GLYMA_10G067500 monodehydroascorbate reductase (NADH), Glycine max

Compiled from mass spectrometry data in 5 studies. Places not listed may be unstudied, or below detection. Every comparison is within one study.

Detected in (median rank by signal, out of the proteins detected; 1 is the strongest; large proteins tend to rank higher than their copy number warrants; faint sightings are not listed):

* radicle | no. 95 of 3100 (1 study)
* leaf | no. 300 of 4500 (2 studies, 98 to 500)
* miso (microbial community with Glycine max) | no. 240 of 1200 (1 study)
* tempeh (microbial community with Glycine max) | no. 250 of 1100 (1 study)
* tofu | no. 320 of 1300 (1 study)
* root | no. 1900 of 5500 (1 study)

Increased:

* roots including hypocotyl of 4-day-old soybean seedlings, cultivar Enrei | flooding (2 days) vs non-flooded, in wild type | 1.6× (n=3)

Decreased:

* first trifoliate leaves of soybean (Williams 82) seedlings grown hydroponically | low phosphate vs high phosphate | 1.6× (n=3)